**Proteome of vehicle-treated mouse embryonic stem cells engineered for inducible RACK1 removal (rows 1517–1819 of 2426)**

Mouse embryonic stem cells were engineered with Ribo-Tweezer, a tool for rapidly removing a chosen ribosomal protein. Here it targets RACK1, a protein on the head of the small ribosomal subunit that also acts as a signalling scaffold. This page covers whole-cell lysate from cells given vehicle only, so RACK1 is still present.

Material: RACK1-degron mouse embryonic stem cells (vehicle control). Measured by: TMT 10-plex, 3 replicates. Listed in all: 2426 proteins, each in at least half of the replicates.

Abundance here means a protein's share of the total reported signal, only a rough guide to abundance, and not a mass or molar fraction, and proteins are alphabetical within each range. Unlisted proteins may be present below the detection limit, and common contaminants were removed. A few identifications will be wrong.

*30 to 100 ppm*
Aars2 (Alanine--tRNA ligase, mitochondrial) [Q14CH7]; Abcb7 (Iron-sulfur clusters transporter ABCB7, mitochondrial) [Q61102]; Abcc4 (ATP-binding cassette sub-family C member 4) [E9Q236]; Acadl (Long-chain specific acyl-CoA dehydrogenase, mitochondrial) [P51174]; Adrm1 (Proteasomal ubiquitin receptor ADRM1) [Q9JKV1]; Afg3l2 (Mitochondrial inner membrane m-AAA protease component AFG3L2) [Q8JZQ2]; Ankfy1 (Rabankyrin-5) [Q810B6]; Ankrd13a/Ankrd13d (Ankyrin repeat domain-containing protein 13A) [Q80UP5]; Anxa4 (Annexin A4) [P97429]; Ap3d1 (AP-3 complex subunit delta-1) [O54774]; Apip (Methylthioribulose-1-phosphate dehydratase) [Q9WVQ5]; Aqr (RNA helicase aquarius) [Q8CFQ3]; Arhgap8 (Rho GTPase-activating protein 8) [Q9CXP4]; Ash2l (Set1/Ash2 histone methyltransferase complex subunit ASH2) [Q91X20]; Atl3 (Atlastin-3) [Q91YH5]; Atp5mf (ATP synthase F(0) complex subunit f, mitochondrial) [P56135]; Atp6v1c1 (V-type proton ATPase subunit C 1) [Q9Z1G3]; Atp6v1d (V-type proton ATPase subunit D) [P57746]; Banf1 (Barrier-to-autointegration factor) [O54962]; Bcap31 (B-cell receptor-associated protein 31) [Q61335]; Bcas2 (Pre-mRNA-splicing factor SPF27) [Q9D287]; Bcat2 (Branched-chain-amino-acid aminotransferase, mitochondrial) [O35855]; Bend3 (BEN domain-containing protein 3) [Q6PAL0]; Blvrb (Flavin reductase (NADPH)) [Q923D2]; Bola2 (BolA-like protein 2) [Q8BGS2]; Bub3 (Mitotic checkpoint protein BUB3) [Q9WVA3]; Bud31 (Protein BUD31 homolog) [Q6PGH1]; Capn5 (Calpain-5) [O08688].
Capns1 (Calpain small subunit 1) [O88456]; Cbx3 (Chromobox protein homolog 3) [P23198]; Ccdc124 (Coiled-coil domain-containing protein 124) [Q9D8X2]; Ccdc43 (Coiled-coil domain-containing protein 43) [Q9CR29]; Cdc34 (Ubiquitin-conjugating enzyme E2 R1) [Q8CFI2]; Cdc42bpb/Arhgap25 (Serine/threonine-protein kinase MRCK beta) [Q7TT50]; Cdk11b (Cyclin-dependent kinase 11B) [P24788]; Celf1 (CUGBP Elav-like family member 1) [P28659]; Cfdp1 (Craniofacial development protein 1) [O88271]; Cisd1 (CDGSH iron-sulfur domain-containing protein 1) [Q91WS0]; Clic1 (Chloride intracellular channel protein 1) [Q9Z1Q5]; Clpb (Mitochondrial disaggregase) [Q60649]; Clpx (ATP-dependent clpX-like chaperone, mitochondrial) [Q9JHS4]; Cmas (N-acylneuraminate cytidylyltransferase) [Q99KK2]; Cmtr1 (Cap-specific mRNA (nucleoside-2'-O-)-methyltransferase 1) [Q9DBC3]; Cnpy2 (Protein canopy homolog 2) [Q9QXT0]; Cog5 (Conserved oligomeric Golgi complex subunit 5) [Q8C0L8]; Cog7 (Conserved oligomeric Golgi complex subunit 7) [Q3UM29]; Cox4i1 (Cytochrome c oxidase subunit 4 isoform 1, mitochondrial) [P19783]; Cox5b (Cytochrome c oxidase subunit 5B, mitochondrial) [P19536]; Crmp1 (Dihydropyrimidinase-related protein 1) [P97427]; Cryzl1 (Quinone oxidoreductase-like protein 1) [Q921W4]; Csnk1a1 (Casein kinase I isoform alpha) [Q8BK63]; Ctc1 (CST complex subunit CTC1) [Q5SUQ9]; Ctcf (Transcriptional repressor CTCF) [Q61164]; Ctsb (Cathepsin B) [P10605]; Cttn (Src substrate cortactin) [Q60598]; Cul3 (Cullin-3) [Q9JLV5].
Cwc27 (Spliceosome-associated protein CWC27 homolog) [Q3TKY6]; Cyb5b (Cytochrome b5 type B) [Q9CQX2]; Cyfip1/Cyfip2 (Cytoplasmic FMR1-interacting protein 1) [Q7TMB8]; Dcaf13 (DDB1- and CUL4-associated factor 13) [Q6PAC3]; Ddx10 (Probable ATP-dependent RNA helicase DDX10) [Q80Y44]; Dnajc2 (DnaJ homolog subfamily C member 2) [P54103]; Dnmt3b/Dnmt3a (DNA (cytosine-5)-methyltransferase 3B) [O88509]; Dpysl2 (Dihydropyrimidinase-related protein 2) [O08553]; Dym (Dymeclin) [Q8CHY3]; Eci1 (Enoyl-CoA delta isomerase 1, mitochondrial) [P42125]; Eed (Polycomb protein EED) [Q921E6]; Eif1a (Eukaryotic translation initiation factor 1A) [Q60872]; Eif3k (Eukaryotic translation initiation factor 3 subunit K) [Q9DBZ5]; Eml4 (Echinoderm microtubule-associated protein-like 4) [Q3UMY5]; Eppk1 (Epiplakin) [Q8R0W0]; Esyt1 (Extended synaptotagmin-1) [Q3U7R1]; Fads1 (Acyl-CoA (8-3)-desaturase) [Q920L1]; Fam169a (Soluble lamin-associated protein of 75 kDa) [Q5XG69]; Fam98b (Protein FAM98B) [Q80VD1]; Fancd2 (Fanconi anemia group D2 protein homolog) [Q80V62]; Far1 (Fatty acyl-CoA reductase 1) [Q922J9]; Fastkd5 (FAST kinase domain-containing protein 5, mitochondrial) [Q7TMV3]; Fip1l1 (Pre-mRNA 3'-end-processing factor FIP1) [Q9D824]; Flot2 (Flotillin-2) [Q60634]; Fnta (Protein farnesyltransferase/geranylgeranyltransferase type-1 subunit alpha) [Q61239]; Fpgs (Folylpolyglutamate synthase, mitochondrial) [P48760]; Ftl1 (Ferritin light chain 1) [P29391]; Ftsj3 (pre-rRNA 2'-O-ribose RNA methyltransferase FTSJ3) [Q9DBE9].
Fxr2 (RNA-binding protein FXR2) [Q9WVR4]; Gfm2 (Ribosome-releasing factor 2, mitochondrial) [Q8R2Q4]; Gga3 (ADP-ribosylation factor-binding protein GGA3) [Q8BMI3]; Glmn (Glomulin) [Q8BZM1]; Glt1d1 (Glycosyltransferase 1 domain-containing protein 1) [A4FUP9]; Gmpr2/Gmpr (GMP reductase 2) [Q99L27]; Gna13 (Guanine nucleotide-binding protein subunit alpha-13) [P27601]; Gnl1 (Guanine nucleotide-binding protein-like 1) [P36916]; Gnl2 (Nucleolar GTP-binding protein 2) [Q99LH1]; Gorasp2 (Golgi reassembly-stacking protein 2) [Q99JX3]; Gpx1 (Glutathione peroxidase 1) [P11352]; Grm1 (Metabotropic glutamate receptor 1) [P97772]; Gtf2e1 (General transcription factor IIE subunit 1) [Q9D0D5]; Gtf2h1 (General transcription factor IIH subunit 1) [Q9DBA9]; Guk1 (Guanylate kinase) [Q64520]; H1-4 (Histone H1.4) [P43274]; Haus4 (HAUS augmin-like complex subunit 4) [Q8BFT2]; Heatr6 (HEAT repeat-containing protein 6) [Q6P1G0]; Hectd1 (E3 ubiquitin-protein ligase HECTD1) [Q69ZR2]; Hmces (Abasic site processing protein HMCES) [Q8R1M0]; Hsd17b10 (3-hydroxyacyl-CoA dehydrogenase type-2) [O08756]; Hsd17b11/Hsd17b13 (Estradiol 17-beta-dehydrogenase 11) [Q9EQ06]; Hsd17b14 (L-fucose dehydrogenase) [E9Q3D4]; Hspg2 (Basement membrane-specific heparan sulfate proteoglycan core protein) [Q05793]; IntS13 (Integrator complex subunit 13) [Q8QZV7]; Ints5 (Integrator complex subunit 5) [Q8CHT3]; Jmjd6 (Bifunctional arginine demethylase and lysyl-hydroxylase JMJD6) [Q9ERI5]; Jup (Junction plakoglobin) [Q02257].
Klc1 (Kinesin light chain 1) [O88447]; Klf3 (Krueppel-like factor 3) [Q60980]; Kti12 (Protein KTI12 homolog) [Q9D1R2]; L2hgdh (L-2-hydroxyglutarate dehydrogenase, mitochondrial) [Q91YP0]; Lamtor3 (Ragulator complex protein LAMTOR3) [O88653]; Leo1 (RNA polymerase-associated protein LEO1) [Q5XJE5]; Lima1/Xirp2 (LIM domain and actin-binding protein 1) [Q9ERG0]; Lin28a (Protein lin-28 homolog A) [Q8K3Y3]; Ltn1 (E3 ubiquitin-protein ligase listerin) [Q6A009]; Luc7l2 (Putative RNA-binding protein Luc7-like 2) [Q7TNC4]; Map1b (Microtubule-associated protein 1B) [P14873]; Map1s (Microtubule-associated protein 1S) [Q8C052]; Map4 (Microtubule-associated protein 4) [P27546]; Mapk3 (Mitogen-activated protein kinase 3) [Q63844]; Marcksl1 (MARCKS-related protein) [P28667]; Mcm3ap (Germinal-center associated nuclear protein) [Q9WUU9]; Mdc1 (Mediator of DNA damage checkpoint protein 1) [Q5PSV9]; Mical1 ([F-actin]-monooxygenase MICAL1) [Q8VDP3]; Morc3 (MORC family CW-type zinc finger protein 3) [F7BJB9]; Mrpl15 (Large ribosomal subunit protein uL15m) [Q9CPR5]; Mrpl19 (Large ribosomal subunit protein bL19m) [Q9D338]; Mrpl3 (Large ribosomal subunit protein uL3m) [Q99N95]; Mrpl37 (Large ribosomal subunit protein mL37) [Q921S7]; Mrpl39 (Large ribosomal subunit protein mL39) [Q9JKF7]; Mrps22 (Small ribosomal subunit protein mS22) [Q9CXW2]; Mrps23 (Small ribosomal subunit protein mS23) [Q8VE22]; Mrps35 (Small ribosomal subunit protein mS35) [Q8BJZ4]; Mrps5 (Small ribosomal subunit protein uS5m) [Q99N87].
Mta2 (Metastasis-associated protein MTA2) [Q9R190]; Mtch2 (Mitochondrial carrier homolog 2) [Q791V5]; Mtdh (Protein LYRIC) [Q80WJ7]; Mtg1 (Mitochondrial ribosome-associated GTPase 1) [Q8R2R6]; Myo1b (Unconventional myosin-Ib) [P46735]; Ncstn (Nicastrin) [P57716]; Ndufa8 (NADH dehydrogenase [ubiquinone] 1 alpha subcomplex subunit 8) [Q9DCJ5]; Nelfb (Negative elongation factor B) [Q8C4Y3]; Nifk (MKI67 FHA domain-interacting nucleolar phosphoprotein) [Q91VE6]; Nit2 (Omega-amidase NIT2) [Q9JHW2]; Nmral1 (NmrA-like family domain-containing protein 1) [Q8K2T1]; Nol11 (Nucleolar protein 11) [Q8BJW5]; Nolc1 (Nucleolar and coiled-body phosphoprotein 1) [E9Q5C9]; Nop9 (Nucleolar protein 9) [Q8BMC4]; Nqo1 (NAD(P)H dehydrogenase [quinone] 1) [Q64669]; Nudcd3 (NudC domain-containing protein 3) [Q8R1N4]; Nudt2 (Bis(5'-nucleosyl)-tetraphosphatase [asymmetrical]) [P56380]; Nufip2 (FMR1-interacting protein NUFIP2) [Q5F2E7]; Nup210 (Nuclear pore membrane glycoprotein 210) [Q9QY81]; Nup43 (Nucleoporin Nup43) [P59235]; Nup88 (Nuclear pore complex protein Nup88) [Q8CEC0]; Nusap1 (Nucleolar and spindle-associated protein 1) [Q9ERH4]; Ociad1 (OCIA domain-containing protein 1) [Q9CRD0]; Oga (Protein O-GlcNAcase) [Q9EQQ9]; Otud6b (Deubiquitinase OTUD6B) [Q8K2H2]; Pafah1b1 (Platelet-activating factor acetylhydrolase IB subunit beta) [P63005]; Parn (Poly(A)-specific ribonuclease PARN) [Q8VDG3]; Paxbp1 (PAX3- and PAX7-binding protein 1) [P58501].
Pbdc1 (Protein PBDC1) [Q9D0B6]; Pcyt1b/Pcyt1a (Choline-phosphate cytidylyltransferase B) [Q811Q9]; Pdap1 (28 kDa heat- and acid-stable phosphoprotein) [Q3UHX2]; Pdk3 ([Pyruvate dehydrogenase (acetyl-transferring)] kinase isozyme 3, mitochondrial) [Q922H2]; Pdlim1 (PDZ and LIM domain protein 1) [O70400]; Pdlim5 (PDZ and LIM domain protein 5) [Q8CI51]; Pdpk1 (3-phosphoinositide-dependent protein kinase 1) [Q9Z2A0]; Pdxdc1 (Pyridoxal-dependent decarboxylase domain-containing protein 1) [Q99K01]; Pfdn5 (Prefoldin subunit 5) [Q9WU28]; Pfkm (ATP-dependent 6-phosphofructokinase, muscle type) [P47857]; Pgm3 (Phosphoacetylglucosamine mutase) [Q9CYR6]; Phgdh (D-3-phosphoglycerate dehydrogenase) [Q61753]; Pipox (Peroxisomal sarcosine oxidase) [Q9D826]; Plekha7 (Pleckstrin homology domain-containing family A member 7) [Q3UIL6]; Plk1 (Serine/threonine-protein kinase PLK1) [Q07832]; Plod1 (Procollagen-lysine,2-oxoglutarate 5-dioxygenase 1) [Q9R0E2]; Plpbp (Pyridoxal phosphate homeostasis protein) [Q9Z2Y8]; Pmpcb (Mitochondrial-processing peptidase subunit beta) [Q9CXT8]; Pnpt1 (Polyribonucleotide nucleotidyltransferase 1, mitochondrial) [Q8K1R3]; Pole (DNA polymerase epsilon catalytic subunit A) [Q9WVF7]; Polr3a (DNA-directed RNA polymerase subunit) [B2RXC6]; Ppfibp1 (Liprin-beta-1) [Q8C8U0]; Ppip5k2 (Inositol hexakisphosphate and diphosphoinositol-pentakisphosphate kinase 2) [Q6ZQB6]; Ppp1r12a (Protein phosphatase 1 regulatory subunit 12A) [Q9DBR7]; Ppp5c (Serine/threonine-protein phosphatase 5) [Q60676]; Ppwd1 (Peptidylprolyl isomerase domain and WD repeat-containing protein 1) [Q8CEC6]; Prmt7 (Protein arginine N-methyltransferase 7) [Q922X9]; Prpf38b (Pre-mRNA-splicing factor 38B) [Q80SY5].
Prpf39 (Pre-mRNA-processing factor 39) [Q8K2Z2]; Prpf6 (Pre-mRNA-processing factor 6) [Q91YR7]; Ptpn2 (Tyrosine-protein phosphatase non-receptor type 2) [Q06180]; Pwp1 (Periodic tryptophan protein 1 homolog) [Q99LL5]; Pycr3 (Pyrroline-5-carboxylate reductase 3) [Q9DCC4]; QNG1 (Queuosine 5'-phosphate N-glycosylase/hydrolase) [G3X8U3]; Rab14 (Ras-related protein Rab-14) [Q91V41]; Rab35 (Ras-related protein Rab-35) [Q6PHN9]; Rab3gap2 (Rab3 GTPase-activating protein non-catalytic subunit) [Q8BMG7]; Rab5c (Ras-related protein Rab-5C) [P35278]; Rab6b/Rab6a (Ras-related protein Rab-6B) [P61294]; Rab7a (Ras-related protein Rab-7a) [P51150]; Rac1/Rac2/Rac3 (Ras-related C3 botulinum toxin substrate 1) [P63001]; Rad50 (DNA repair protein RAD50) [P70388]; Ranbp3 (Ran-binding protein 3) [Q9CT10]; Rbm10 (RNA-binding protein 10) [Q99KG3]; Rbm28 (RNA-binding protein 28) [Q8CGC6]; Rbm42 (RNA-binding protein 42) [Q91V81]; Rbm5 (RNA-binding protein 5) [Q91YE7]; Rbm8a (RNA-binding protein 8A) [Q9CWZ3]; Relch (RAB11-binding protein RELCH) [Q148V7]; Rfc1 (Replication factor C subunit 1) [P35601]; Rhoa (Transforming protein RhoA) [Q9QUI0]; Riok1 (Serine/threonine-protein kinase RIO1) [Q922Q2]; Riok2 (Serine/threonine-protein kinase RIO2) [Q9CQS5]; Riox1 (Ribosomal oxygenase 1) [Q9JJF3]; Rnf17 (RING finger protein 17) [Q99MV7]; Rnf2 (E3 ubiquitin-protein ligase RING2) [Q9CQJ4].
Rnf20 (E3 ubiquitin-protein ligase BRE1A) [Q5DTM8]; Rpa2 (Replication protein A 32 kDa subunit) [Q62193]; Rpl36a (Large ribosomal subunit protein eL42) [P83882]; Rpl37a (Large ribosomal subunit protein eL43) [P61514]; Rps21 (Small ribosomal subunit protein eS21) [Q9CQR2]; Rrp7a (Ribosomal RNA-processing protein 7 homolog A) [Q9D1C9]; Rrp8 (Ribosomal RNA-processing protein 8) [Q9DB85]; Sall4 (Sal-like protein 4) [Q8BX22]; Sart3 (Spliceosome associated factor 3, U4/U6 recycling protein) [Q9JLI8]; Scaf8 (SR-related and CTD-associated factor 8) [Q6DID3]; Sdf2l1 (Stromal cell-derived factor 2-like protein 1) [Q9ESP1]; Sec16a (Protein transport protein Sec16A) [E9QAT4]; Sec24b (SEC24 homolog B, COPII coat complex component) [Q80ZX0]; Septin1 (Septin-1) [P42209]; Sf3a2 (Splicing factor 3A subunit 2) [Q62203]; Sfxn1 (Sideroflexin-1) [Q99JR1]; Sgta (Small glutamine-rich tetratricopeptide repeat-containing protein alpha) [Q8BJU0]; Sh3glb2 (Endophilin-B2) [Q8R3V5]; Skic3 (Superkiller complex protein 3) [F8VPK0]; Skp1 (S-phase kinase-associated protein 1) [Q9WTX5]; Slc12a7 (Solute carrier family 12 member 7) [Q9WVL3]; Snap47 (Synaptosomal-associated protein 47) [Q8R570]; Snrpa (U1 small nuclear ribonucleoprotein A) [Q62189]; Snrpg (Small nuclear ribonucleoprotein G) [P62309]; Snx1 (Sorting nexin-1) [Q9WV80]; Snx2 (Sorting nexin-2) [Q9CWK8]; Spcs2 (Signal peptidase complex subunit 2) [Q9CYN2]; Speg (Striated muscle-specific serine/threonine-protein kinase) [Q62407].
Sra1 (Steroid receptor RNA activator 1) [Q80VJ2]; Srsf1 (Serine/arginine-rich splicing factor 1) [Q6PDM2]; Srsf2 (Serine/arginine-rich splicing factor 2) [Q62093]; Srsf5 (Serine/arginine-rich splicing factor 5) [O35326]; Stk38 (Serine/threonine-protein kinase 38) [Q91VJ4]; Strn3 (Striatin-3) [Q9ERG2]; Stt3a (Dolichyl-diphosphooligosaccharide--protein glycosyltransferase subunit STT3A) [P46978]; Stxbp2 (Syntaxin-binding protein 2) [Q64324]; Suclg2 (Succinate--CoA ligase [GDP-forming] subunit beta, mitochondrial) [Q9Z2I8]; Swap70 (Switch-associated protein 70) [Q6A028]; Taf7 (Transcription initiation factor TFIID subunit 7) [Q9R1C0]; Tagln2/Tagln3 (Transgelin-2) [Q9WVA4]; Tanc1 (Protein TANC1) [Q0VGY8]; Tecr (Very-long-chain enoyl-CoA reductase) [Q9CY27]; Tigar (Fructose-2,6-bisphosphatase TIGAR) [Q8BZA9]; Timeless (Protein timeless homolog) [Q9R1X4]; Tmco1 (Calcium load-activated calcium channel) [Q921L3]; Tmpo (Lamina-associated polypeptide 2, isoforms alpha/zeta) [Q61033]; Tpd52l2 (Tumor protein D54) [Q9CYZ2]; Tpm4 (Tropomyosin alpha-4 chain) [Q6IRU2]; Trim71 (E3 ubiquitin-protein ligase TRIM71) [Q1PSW8]; Trip10 (Cdc42-interacting protein 4) [Q8CJ53]; Trip6 (Thyroid receptor-interacting protein 6) [Q9Z1Y4]; Trmt2a (tRNA (uracil-5-)-methyltransferase homolog A) [Q8BNV1]; U2af2 (Splicing factor U2AF 65 kDa subunit) [P26369]; Ubap2l (Ubiquitin-associated protein 2-like) [Q80X50]; Ube2c (Ubiquitin-conjugating enzyme E2 C) [Q9D1C1]; Ube2v2 (Ubiquitin-conjugating enzyme E2 variant 2) [Q9D2M8].
Ube3a (Ubiquitin-protein ligase E3A) [O08759]; Ube3c (Ubiquitin-protein ligase E3C) [Q80U95]; Ubl4a (Ubiquitin-like protein 4A) [P21126]; Ubxn7 (UBX domain-containing protein 7) [Q6P5G6]; Uchl3/Uchl4 (Ubiquitin carboxyl-terminal hydrolase isozyme L3) [Q9JKB1]; Ulk1 (Serine/threonine-protein kinase ULK1) [O70405]; Uqcrb (Cytochrome b-c1 complex subunit 7) [Q9D855]; Uqcrq (Cytochrome b-c1 complex subunit 8) [Q9CQ69]; Uri1 (Unconventional prefoldin RPB5 interactor) [Q3TLD5]; Usp48 (Ubiquitin carboxyl-terminal hydrolase 48) [Q3V0C5]; Vps18 (Vacuolar protein sorting-associated protein 18 homolog) [Q8R307]; Vps45 (Vacuolar protein sorting-associated protein 45) [P97390]; Vrk1 (Serine/threonine-protein kinase VRK1) [Q80X41]; Washc5 (WASH complex subunit 5) [Q8C2E7]; Wasl (Actin nucleation-promoting factor WASL) [Q91YD9]; Wbp11 (WW domain-binding protein 11) [Q923D5]; Wdr11 (WD repeat-containing protein 11) [Q8K1X1]; Wdr89 (WD repeat-containing protein 89) [Q9D0R9]; Ythdf1 (YTH domain-containing family protein 1) [P59326]; Ywhab (14-3-3 protein beta/alpha) [Q9CQV8]; Zmym4 (Zinc finger MYM-type protein 4) [A2A791]; Znf207 (BUB3-interacting and GLEBS motif-containing protein ZNF207) [Q9JMD0]; Znf638 (Zinc finger protein 638) [Q61464].